== P01645 Ig kappa chain V-V region HP 93G7 in Mus musculus ==

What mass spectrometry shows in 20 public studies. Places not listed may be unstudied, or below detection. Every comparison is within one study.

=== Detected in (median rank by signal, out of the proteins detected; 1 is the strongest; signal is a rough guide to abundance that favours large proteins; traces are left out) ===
- synovial fluid: no. 480 of 2000 (1 study)
- cerebrospinal fluid: no. 320 of 550 (3 studies, 160 to 560)
- rectus femoris muscle: no. 1200 of 2700 (1 study)
- B cells: no. 1900 of 6000 (1 study)
- colon: no. 1700 of 3400 (3 studies, 880 to 2000)
- forepaw: no. 1800 of 3500 (1 study)
- cecum: no. 2300 of 4200 (1 study)
- spleen B cells: no. 2600 of 5300 (1 study)
- back skin: no. 2200 of 3600 (1 study)
- splenic red pulp macrophages: no. 3200 of 6400 (1 study)
- ileum: no. 4000 of 6100 (1 study)
- spinal cord: no. 4700 of 6900 (1 study)

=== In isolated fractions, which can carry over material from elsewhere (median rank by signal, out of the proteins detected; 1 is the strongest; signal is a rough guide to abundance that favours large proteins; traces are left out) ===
- blood serum, extracellular vesicles (Mus musculus with Leishmania infantum): no. 39 of 280 (1 study)
- Engelbreth-Holm-Swarm sarcoma, extracellular matrix: no. 190 of 1600 (1 study)

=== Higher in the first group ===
- lung of adult C57BL/6J mice; bleomycin (21 days) vs PBS, in wild type: 2.2× (n=3)
- testis of 11-month-old male mice; human aromatase overexpression (AROM+) vs wild type: quantified only in AROM+ (n=3)

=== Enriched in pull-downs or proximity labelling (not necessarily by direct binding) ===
- immunoprecipitates from wild-type E16.5 foetal testes of mice; anti-TPR IP vs control rabbit serum IP: 3.2× (n=3)